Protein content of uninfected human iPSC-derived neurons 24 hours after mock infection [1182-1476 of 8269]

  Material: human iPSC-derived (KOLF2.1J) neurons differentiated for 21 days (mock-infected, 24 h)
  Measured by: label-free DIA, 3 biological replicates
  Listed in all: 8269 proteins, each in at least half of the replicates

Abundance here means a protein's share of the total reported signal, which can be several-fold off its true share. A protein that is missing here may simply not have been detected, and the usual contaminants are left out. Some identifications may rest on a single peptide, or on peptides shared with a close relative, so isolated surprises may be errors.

WW domain-binding protein 2 (WBP2): 100 ppm; Spectrin beta chain, non-erythrocytic 2 (SPTBN2): 100 ppm; Eukaryotic translation initiation factor 1A, X-chromosomal (EIF1AX/EIF1AY): 100 ppm; Liprin-alpha-3 (PPFIA3): 100 ppm; Eukaryotic translation initiation factor 2 subunit 2 (EIF2S2): 100 ppm; Neogenin (NEO1): 100 ppm; Mevalonate kinase (MVK): 100 ppm; Regulating synaptic membrane exocytosis protein 1 (RIMS1): 100 ppm; Amidophosphoribosyltransferase (PPAT): 100 ppm; Transportin-2 (TNPO2): 100 ppm; Microtubule cross-linking factor 3 (MTCL3): 100 ppm; Histone-binding protein RBBP4 (RBBP4): 100 ppm; Kelch repeat and BTB domain-containing protein 11 (KBTBD11): 100 ppm; Synaptosomal-associated protein 25 (SNAP25): 100 ppm; Mitochondrial carrier homolog 1 (MTCH1): 100 ppm; Sorting nexin-1 (SNX1/SNX2): 100 ppm; Heterogeneous nuclear ribonucleoprotein F (HNRNPF): 100 ppm; Pre-mRNA-processing-splicing factor 8 (PRPF8): 100 ppm; Eukaryotic translation initiation factor 3 subunit F (EIF3F): 100 ppm; SEC14 domain and spectrin repeat-containing protein 1 (SESTD1): 99 ppm; Formin-binding protein 1-like (FNBP1L): 99 ppm; FAS-associated factor 2 (FAF2): 98 ppm; Actin-related protein 2/3 complex subunit 5 (ARPC5): 98 ppm; Protein 4.1 (EPB41): 98 ppm; Eukaryotic translation initiation factor 3 subunit D (EIF3D): 98 ppm; N-alpha-acetyltransferase 15, NatA auxiliary subunit (NAA15): 98 ppm; G-protein-signaling modulator 1 (GPSM1): 98 ppm; Large ribosomal subunit protein eL29 (RPL29): 98 ppm; Exocyst complex component 4 (EXOC4): 98 ppm.
ERO1-like protein alpha (ERO1A): 98 ppm; Ras-related protein Rab-21 (RAB21): 98 ppm; Mitochondrial fission 1 protein (FIS1): 98 ppm; Capping protein-inhibiting regulator of actin dynamics (CRACD): 98 ppm; Synaptotagmin-7 (SYT7): 98 ppm; NADH dehydrogenase [ubiquinone] 1 beta subcomplex subunit 6 (NDUFB6): 98 ppm; Neurolysin, mitochondrial (NLN): 97 ppm; Propionyl-CoA carboxylase alpha chain, mitochondrial (PCCA): 97 ppm; Sodium/potassium-transporting ATPase subunit alpha-1 (ATP1A1): 97 ppm; Ubiquitin recognition factor in ER-associated degradation protein 1 (UFD1): 97 ppm; 26S proteasome non-ATPase regulatory subunit 8 (PSMD8): 97 ppm; NADH dehydrogenase [ubiquinone] 1 alpha subcomplex subunit 11 (NDUFA11): 97 ppm; Calpain-2 catalytic subunit (CAPN2): 97 ppm; Myosin-IIIb (MYO3B): 97 ppm; Brain acid soluble protein 1 (BASP1): 97 ppm; Ubiquitin carboxyl-terminal hydrolase 7 (USP7): 97 ppm; Poly(U)-binding-splicing factor PUF60 (PUF60): 97 ppm; Diablo IAP-binding mitochondrial protein (DIABLO): 96 ppm; U5 small nuclear ribonucleoprotein 200 kDa helicase (SNRNP200): 96 ppm; Neuropilin-1 (NRP1): 96 ppm; TRPM8 channel-associated factor 1 (TCAF1): 96 ppm; Fibroblast growth factor 13 (FGF13): 96 ppm; Unconventional myosin-Ic (MYO1C): 96 ppm; SUMO-activating enzyme subunit 2 (UBA2): 95 ppm; Proline-rich protein 36 (PRR36): 95 ppm; Calbindin (CALB1): 95 ppm; Protein phosphatase 1H (PPM1H): 95 ppm; Coatomer subunit epsilon (COPE): 95 ppm; Protein flightless-1 homolog (FLII): 95 ppm.
Dual specificity protein phosphatase 3 (DUSP3): 95 ppm; Casein kinase I isoform alpha-like (CSNK1A1L/CSNK1A1): 95 ppm; MTOR-associated protein MEAK7 (MEAK7): 95 ppm; Isocitrate dehydrogenase [NAD] subunit alpha, mitochondrial (IDH3A): 95 ppm; Leukocyte surface antigen CD47 (CD47): 95 ppm; MMS19 nucleotide excision repair protein homolog (MMS19): 95 ppm; Importin subunit alpha-3 (KPNA4): 94 ppm; 3-ketoacyl-CoA thiolase, mitochondrial (ACAA2): 94 ppm; Ras-related protein Rab-33A (RAB33A): 94 ppm; General transcription factor II-I (GTF2I): 94 ppm; 182 kDa tankyrase-1-binding protein (TNKS1BP1): 94 ppm; Kinesin-like protein KIF1A (KIF1A): 93 ppm; Serine/threonine-protein phosphatase 5 (PPP5C): 93 ppm; Bcl-2-associated transcription factor 1 (BCLAF1): 93 ppm; WD repeat-containing protein 7 (WDR7): 93 ppm; Ubiquitin-like modifier-activating enzyme 5 (UBA5): 93 ppm; Membrane-associated progesterone receptor component 1 (PGRMC1): 93 ppm; Transmembrane protein 126A (TMEM126A): 93 ppm; SWI/SNF complex subunit SMARCC2 (SMARCC2): 93 ppm; Diphosphoinositol polyphosphate phosphohydrolase 3-beta (NUDT11/NUDT4B/NUDT4/…): 93 ppm; Tripartite motif-containing protein 3 (TRIM3): 93 ppm; Protein phosphatase 1E (PPM1E): 93 ppm; Synaptogyrin-1 (SYNGR1): 93 ppm; Elongin-B (ELOB): 92 ppm; Ubiquitin-associated protein 2-like (UBAP2L): 92 ppm; ATP synthase peripheral stalk subunit d, mitochondrial (ATP5PD): 92 ppm; Deaminated glutathione amidase (NIT1): 92 ppm; Acetyl-CoA carboxylase 1 (ACACA): 91 ppm; Protein lin-28 homolog B (LIN28B): 91 ppm.
Bifunctional 3'-phosphoadenosine 5'-phosphosulfate synthase 1 (PAPSS1): 91 ppm; Serine/threonine-protein kinase BRSK2 (BRSK2/BRSK1): 91 ppm; Dolichyl-diphosphooligosaccharide--protein glycosyltransferase subunit STT3A (STT3A): 91 ppm; Glucosidase 2 subunit beta (PRKCSH): 91 ppm; Phosphatidylinositide phosphatase SAC2 (INPP5F): 91 ppm; Dual specificity mitogen-activated protein kinase kinase 1 (MAP2K1): 91 ppm; Lysosome-associated membrane glycoprotein 2 (LAMP2): 91 ppm; Contactin-associated protein 1 (CNTNAP1): 90 ppm; Phosphoribosylformylglycinamidine synthase (PFAS): 90 ppm; Tissue alpha-L-fucosidase (FUCA1): 90 ppm; Eukaryotic translation initiation factor 3 subunit G (EIF3G): 90 ppm; Mitogen-activated protein kinase 3 (MAPK3): 90 ppm; Rho GTPase-activating protein 35 (ARHGAP35): 90 ppm; Leucine-rich repeat-containing protein 57 (LRRC57): 90 ppm; Eukaryotic peptide chain release factor GTP-binding subunit ERF3B (GSPT2): 90 ppm; Ribosome maturation protein SBDS (SBDS): 90 ppm; Erlin-2 (ERLIN2): 90 ppm; Cytoplasmic phosphatidylinositol transfer protein 1 (PITPNC1): 90 ppm; Myelin protein zero-like protein 1 (MPZL1): 90 ppm; ELMO domain-containing protein 2 (ELMOD2): 89 ppm; Ras-related protein Rab-35 (RAB35): 89 ppm; Thioredoxin domain-containing protein 5 (TXNDC5): 89 ppm; RNA 3'-terminal phosphate cyclase (RTCA): 89 ppm; Protein PBDC1 (PBDC1): 89 ppm; BolA-like protein 2 (BOLA2): 89 ppm; Disks large homolog 3 (DLG3): 89 ppm; Ubiquitin-like modifier-activating enzyme 6 (UBA6): 89 ppm; Eukaryotic translation initiation factor 3 subunit H (EIF3H): 89 ppm; 5'-nucleotidase domain-containing protein 2 (NT5DC2): 89 ppm.
Phosphoribosyl pyrophosphate synthase-associated protein 2 (PRPSAP2): 89 ppm; ATPase family AAA domain-containing protein 3A (ATAD3A): 88 ppm; Inositol hexakisphosphate and diphosphoinositol-pentakisphosphate kinase 2 (PPIP5K2/PPIP5K1): 88 ppm; Growth factor receptor-bound protein 2 (GRB2): 88 ppm; Isobutyryl-CoA dehydrogenase, mitochondrial (ACAD8): 88 ppm; Glia maturation factor beta (GMFB): 88 ppm; Carnitine O-acetyltransferase (CRAT): 88 ppm; Proteasome inhibitor PI31 subunit (PSMF1): 88 ppm; L-xylulose reductase (DCXR): 88 ppm; MAGUK p55 subfamily member 2 (MPP2): 88 ppm; GMP synthase [glutamine-hydrolyzing] (GMPS): 88 ppm; Endoplasmic reticulum-Golgi intermediate compartment protein 1 (ERGIC1): 87 ppm; Casein kinase I isoform delta (CSNK1D/CSNK1E): 87 ppm; NADH dehydrogenase [ubiquinone] iron-sulfur protein 5 (NDUFS5): 87 ppm; Sorting nexin-6 (SNX6): 87 ppm; Cytochrome c1, heme protein, mitochondrial (CYC1): 87 ppm; ATP synthase F(1) complex subunit epsilon, mitochondrial (ATP5F1E/ATP5F1EP2): 87 ppm; Dynactin subunit 5 (DCTN5): 87 ppm; Metaxin-2 (MTX2): 87 ppm; Heat shock 70 kDa protein 13 (HSPA13): 87 ppm; ADP-ribosylation factor-like protein 6-interacting protein 1 (ARL6IP1): 86 ppm; Protein DEK (DEK): 86 ppm; Eukaryotic translation initiation factor 3 subunit L (EIF3L): 86 ppm; Phosphatidylinositol-3-phosphatase SAC1 (SACM1L): 86 ppm; GRIP1-associated protein 1 (GRIPAP1): 86 ppm; Eukaryotic translation initiation factor 6 (EIF6): 86 ppm; E3 ubiquitin-protein ligase TRIM23 (TRIM23): 86 ppm; Gamma-aminobutyric acid receptor-associated protein (GABARAP/GABARAPL2/GABARAPL1): 86 ppm; Ubiquitin-conjugating enzyme E2 E2 (UBE2E2): 86 ppm.
Phostensin (PPP1R18): 86 ppm; Glutathione S-transferase A4 (GSTA4): 86 ppm; DAZ-associated protein 1 (DAZAP1): 86 ppm; Serine hydrolase BPHL (BPHL): 85 ppm; Multifunctional protein CAD (CAD): 85 ppm; Neurexin-2 (NRXN2): 85 ppm; NADH dehydrogenase [ubiquinone] 1 alpha subcomplex subunit 10, mitochondrial (NDUFA10): 85 ppm; Very-long-chain enoyl-CoA reductase (TECR): 85 ppm; Cullin-5 (CUL5): 85 ppm; Cell adhesion molecule 4 (CADM4): 85 ppm; Serine incorporator 1 (SERINC1): 85 ppm; Glycerol-3-phosphate dehydrogenase 1-like protein (GPD1L): 85 ppm; Cullin-4B (CUL4B): 85 ppm; Guanine nucleotide-binding protein subunit alpha-11 (GNA11): 84 ppm; Protein AHNAK2 (AHNAK2): 84 ppm; Disks large-associated protein 4 (DLGAP4): 84 ppm; Neutral amino acid transporter A (SLC1A4): 84 ppm; AP-1 complex subunit sigma-1A (AP1S1/AP1S3/AP1S2): 84 ppm; NADH-ubiquinone oxidoreductase chain 1 (MT-ND1): 84 ppm; Caytaxin (ATCAY): 84 ppm; Bisphosphoglycerate mutase (BPGM): 84 ppm; Protein tyrosine phosphatase type IVA 2 (PTP4A2): 84 ppm; Protein phosphatase 1A (PPM1A/PPM1B): 84 ppm; Glutamine amidotransferase-like class 1 domain-containing protein 1 (GATD1): 84 ppm; ADP-ribose glycohydrolase MACROD1 (MACROD1): 84 ppm; Rho GTPase-activating protein 1 (ARHGAP1): 83 ppm; 4'-phosphopantetheine phosphatase (PANK4): 83 ppm; Sorting nexin-30 (SNX30): 83 ppm; ATP-dependent RNA helicase DDX19A (DDX19A/DDX19B): 83 ppm.
Fragile X messenger ribonucleoprotein 1 (FMR1): 83 ppm; NADH dehydrogenase [ubiquinone] 1 alpha subcomplex subunit 12 (NDUFA12): 83 ppm; Signal recognition particle subunit SRP68 (SRP68): 83 ppm; Tubulin polymerization-promoting protein family member 3 (TPPP3): 83 ppm; Acyl-coenzyme A thioesterase 9, mitochondrial (ACOT9): 83 ppm; Regulator of nonsense transcripts 1 (UPF1): 83 ppm; Prolow-density lipoprotein receptor-related protein 1 (LRP1): 83 ppm; Acyl-coenzyme A thioesterase 13 (ACOT13): 83 ppm; Mitochondrial import inner membrane translocase subunit TIM50 (TIMM50): 83 ppm; Thyroid hormone receptor-associated protein 3 (THRAP3): 83 ppm; ADP-ribosylation factor-like protein 1 (ARL1): 83 ppm; Hydroxyacyl-coenzyme A dehydrogenase, mitochondrial (HADH): 83 ppm; Transmembrane protein 43 (TMEM43): 83 ppm; Cytochrome c oxidase subunit 1 (MT-CO1): 83 ppm; Protein VAC14 homolog (VAC14): 83 ppm; Proto-oncogene tyrosine-protein kinase receptor Ret (RET): 83 ppm; Translocation protein SEC63 homolog (SEC63): 83 ppm; Guanylate kinase (GUK1): 82 ppm; Cysteine and histidine-rich domain-containing protein 1 (CHORDC1): 82 ppm; Striatin-interacting protein 1 (STRIP1): 82 ppm; Small ribosomal subunit protein uS19 (RPS15): 82 ppm; ATP synthase F(0) complex subunit k, mitochondrial (ATP5MK): 82 ppm; Testin (TES): 82 ppm; MARCKS-related protein (MARCKSL1): 82 ppm; NSFL1 cofactor p47 (NSFL1C): 82 ppm; Protein enabled homolog (ENAH): 82 ppm; Cadherin-2 (CDH2): 82 ppm; Mitotic checkpoint protein BUB3 (BUB3): 82 ppm; Vesicular acetylcholine transporter (SLC18A3): 82 ppm.
rRNA 2'-O-methyltransferase fibrillarin (FBL): 82 ppm; Dynactin subunit 3 (DCTN3): 82 ppm; Actin-like protein 6A (ACTL6A): 82 ppm; Ubiquitin-conjugating enzyme E2 K (UBE2K): 82 ppm; Nuclear cap-binding protein subunit 1 (NCBP1): 82 ppm; COP9 signalosome complex subunit 5 (COPS5): 82 ppm; 3-hydroxyisobutyryl-CoA hydrolase, mitochondrial (HIBCH): 82 ppm; Terminal uridylyltransferase 4 (TUT4): 81 ppm; BUB3-interacting and GLEBS motif-containing protein ZNF207 (ZNF207): 81 ppm; Mitochondrial Rho GTPase 1 (RHOT1): 81 ppm; Alanyl-tRNA editing protein Aarsd1 (AARSD1): 81 ppm; Mitochondrial inner membrane m-AAA protease component AFG3L2 (AFG3L2): 81 ppm; Formin-like protein 2 (FMNL2): 81 ppm; Auxilin (DNAJC6): 81 ppm; Protein CutA (CUTA): 81 ppm; Immunoglobulin superfamily containing leucine-rich repeat protein 2 (ISLR2): 81 ppm; Far upstream element-binding protein 2 (KHSRP): 81 ppm; Sorbitol dehydrogenase (SORD): 81 ppm; Heat shock 70 kDa protein 4L (HSPA4L): 81 ppm; Vacuolar protein-sorting-associated protein 25 (VPS25): 81 ppm; Delta(14)-sterol reductase TM7SF2 (TM7SF2): 81 ppm; AH receptor-interacting protein (AIP): 81 ppm; Nucleoredoxin (NXN): 80 ppm; Phosphatidylinositol transfer protein alpha isoform (PITPNA): 80 ppm; Dehydrogenase/reductase SDR family member 7 (DHRS7): 80 ppm; Actin-related protein 2/3 complex subunit 5-like protein (ARPC5L): 80 ppm; Ras-related protein Rab-23 (RAB23): 80 ppm; SUMO-activating enzyme subunit 1 (SAE1): 80 ppm; Myc box-dependent-interacting protein 1 (BIN1): 80 ppm.
Afadin (AFDN): 80 ppm; CTP synthase 2 (CTPS2): 80 ppm; GTP-binding protein 1 (GTPBP1): 79 ppm; Rho guanine nucleotide exchange factor 7 (ARHGEF7): 79 ppm; UDP-N-acetylglucosamine--peptide N-acetylglucosaminyltransferase 110 kDa subunit (OGT): 79 ppm; Ras-related protein Rab-5B (RAB5B): 79 ppm; Epoxide hydrolase 1 (EPHX1): 79 ppm; Transformer-2 protein homolog alpha (TRA2A): 79 ppm; Galectin-3-binding protein (LGALS3BP): 79 ppm; Endophilin-A2 (SH3GL1/SH3GL2): 79 ppm; RNA-binding protein 14 (RBM14): 79 ppm; RNA-binding protein Nova-2 (NOVA2): 79 ppm; Tumor protein D52 (TPD52): 79 ppm; Charged multivesicular body protein 4c (CHMP4C/CHMP4B): 78 ppm; (E3-independent) E2 ubiquitin-conjugating enzyme (UBE2O): 78 ppm; Protein transport protein Sec24C (SEC24C): 78 ppm; Isopentenyl-diphosphate Delta-isomerase 1 (IDI1): 78 ppm; Transmembrane 9 superfamily member 2 (TM9SF2): 78 ppm; Prostaglandin reductase 1 (PTGR1): 78 ppm; 26S proteasome non-ATPase regulatory subunit 5 (PSMD5): 78 ppm; Cytochrome b-c1 complex subunit 8 (UQCRQ): 78 ppm; Luc7-like protein 3 (LUC7L3): 78 ppm; Kinesin-like protein KIF21B (KIF21B): 78 ppm; Abl interactor 2 (ABI2/ABI1): 77 ppm; 2-aminoethanethiol dioxygenase (ADO): 77 ppm; Coiled-coil domain-containing protein 124 (CCDC124): 77 ppm; ATP-dependent RNA helicase DDX39A (DDX39A): 77 ppm; Kinesin-like protein KIF3A (KIF3A): 77 ppm; G protein-regulated inducer of neurite outgrowth 1 (GPRIN1): 77 ppm.
FERM, ARHGEF and pleckstrin domain-containing protein 1 (FARP1): 77 ppm; Pyridoxal phosphate homeostasis protein (PLPBP): 77 ppm; Translin (TSN): 77 ppm; Serine/threonine-protein kinase MRCK beta (CDC42BPB): 77 ppm; Neuroligin-2 (NLGN2): 77 ppm; Ubiquitin-associated and SH3 domain-containing protein B (UBASH3B): 77 ppm; Small ribosomal subunit protein uS11m (MRPS11): 77 ppm; Nuclear receptor-binding protein (NRBP1): 77 ppm; Polyadenylate-binding protein-interacting protein 1 (PAIP1): 77 ppm; DNA topoisomerase 1 (TOP1): 77 ppm; Eukaryotic translation elongation factor 1 epsilon-1 (EEF1E1): 77 ppm; Tripeptidyl-peptidase 2 (TPP2): 77 ppm; S-adenosylmethionine synthase isoform type-2 (MAT2A): 77 ppm; Arginase-2, mitochondrial (ARG2): 77 ppm; Ubiquitin-conjugating enzyme E2 D4 (UBE2D4/UBE2D1): 76 ppm; DnaJ homolog subfamily A member 3, mitochondrial (DNAJA3): 76 ppm; Transmembrane protein 14C (TMEM14C): 76 ppm; Tripeptidyl-peptidase 1 (TPP1): 76 ppm; Protein kinase C iota type (PRKCI): 76 ppm; Cleavage and polyadenylation specificity factor subunit 6 (CPSF6): 76 ppm; BTB/POZ domain-containing protein KCTD16 (KCTD16/KCTD12): 76 ppm; Alpha-actinin-1 (ACTN1): 76 ppm; TBC1 domain family member 10B (TBC1D10B): 76 ppm; NAD-dependent protein deacetylase sirtuin-2 (SIRT2): 76 ppm; Dynactin subunit 6 (DCTN6): 76 ppm; Disco-interacting protein 2 homolog B (DIP2B): 76 ppm; tRNA methyltransferase 10 homolog C (TRMT10C): 76 ppm; Transferrin receptor protein 1 (TFRC): 76 ppm; Spliceosome associated factor 3, U4/U6 recycling protein (SART3): 76 ppm.
Delta-1-pyrroline-5-carboxylate synthase (ALDH18A1): 76 ppm; TBC1 domain family member 24 (TBC1D24): 76 ppm; Hsp90 co-chaperone Cdc37 (CDC37): 76 ppm; Chaperone Ric-8B (RIC8B/RIC8A): 76 ppm; Oligosaccharyltransferase complex subunit OSTC (OSTC): 76 ppm.